## Bacillus subtilis purS, Phosphoribosylformylglycinamidine synthase subunit PurS

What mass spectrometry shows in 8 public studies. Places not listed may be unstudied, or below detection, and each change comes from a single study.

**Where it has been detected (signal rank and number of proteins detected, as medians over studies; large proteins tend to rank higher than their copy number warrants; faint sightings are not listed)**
- pellicle biofilm [#300 of 2500 (1 study)]
- cultured cells [#700 of 1600 (4 studies, 290 to 1200)]

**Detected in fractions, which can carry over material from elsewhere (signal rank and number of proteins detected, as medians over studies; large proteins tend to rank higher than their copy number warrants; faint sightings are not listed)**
- cultured cells, cytosol [#73 of 1100 (1 study)]

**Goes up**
- 3% ethanol (60 min) vs untreated, in rsbRA/rsbS stop-codon strain, in Bacillus subtilis PY79 cells with stop codons in rsbRA and rsbS and deletion of other stressosome components: 1.7-fold (n=3)
- transition phase vs late exponential phase, wild type, in Bacillus subtilis 168 cells grown in LB: 1.6-fold (n=4)
- transition phase vs late exponential phase, ymcA deletion, in Bacillus subtilis 168 cells grown in LB: 2.8-fold (n=4)
- 20 h vs 8 h of biofilm growth, in pellicle biofilm of Bacillus subtilis NCIB 3610: 1.7-fold (n=3)

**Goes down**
- ymcA deletion vs wild type, late exponential phase, in Bacillus subtilis 168 cells grown in LB: 1.9-fold (n=4)